== Vaccinia virus OPG198 (Pseudokinase OPG198) ==

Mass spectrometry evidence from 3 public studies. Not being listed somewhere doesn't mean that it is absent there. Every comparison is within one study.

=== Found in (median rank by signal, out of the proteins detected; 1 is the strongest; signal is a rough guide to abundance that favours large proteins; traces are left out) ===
  THP-1 macrophages (Homo sapiens with Vaccinia virus) — no. 590 of 7200 (1 study)
  HFFF-TERT fibroblasts (Homo sapiens with Vaccinia virus) — no. 2500 of 6500 (2 studies, 1500 to 3400)

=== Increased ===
  vaccinia virus 4 h vs 18 h mock [human HFFF-TERT fibroblasts]: 7.9x (n=3)
  vaccinia virus 6 h vs 18 h mock [human HFFF-TERT fibroblasts]: 14x (n=3)
  vaccinia virus 8 h vs 18 h mock [human HFFF-TERT fibroblasts]: 15x (n=3)
  vaccinia virus 12 h vs 18 h mock [human HFFF-TERT fibroblasts]: 15x (n=3); this study has 3 more such comparisons
  MVA infection (12 h) vs mock-infected [human HFFF-TERT telomerase-immortalised foreskin fibroblasts]: 5.9x (n=2)
  MVA infection with cytosine arabinoside (18 h) vs mock-infected [human HFFF-TERT telomerase-immortalised foreskin fibroblasts]: 6.2x (n=2)
  vvDD-IL15 vaccinia virus infection vs mock [human PANC-1 pancreatic carcinoma cells]: 4.6x (n=4)
  vvDD-IL2 vaccinia virus infection vs mock [human PANC-1 pancreatic carcinoma cells]: 3.4x (n=4)
  MVA infection (4 h) vs mock-infected (4 h) [PMA-differentiated human THP-1 macrophages]: 87x (n=2)
  MVA infection (12 h) vs mock-infected (12 h) [PMA-differentiated human THP-1 macrophages]: 85x (n=2)
  MVA infection with cytosine arabinoside (12 h) vs mock-infected (12 h) [PMA-differentiated human THP-1 macrophages]: 85x (n=2)